# EFCAB11, EF-hand calcium-binding domain-containing protein 11 in Homo sapiens

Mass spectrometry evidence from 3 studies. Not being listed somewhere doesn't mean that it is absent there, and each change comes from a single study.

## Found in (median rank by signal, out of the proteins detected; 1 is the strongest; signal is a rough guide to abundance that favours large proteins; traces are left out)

- NT2-D1 cells; #280 of 4800 (1 study)

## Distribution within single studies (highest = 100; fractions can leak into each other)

- COG-LL-394h cells 100, MOLT-3 cells 99, MOLT-14 cells 90, CCRF-CEM cells 88, down to TALL-104 cells 23

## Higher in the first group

- large cell neuroendocrine carcinoma vs adenocarcinoma — early-stage non-small cell lung cancer tumours — 1.9x (n=10)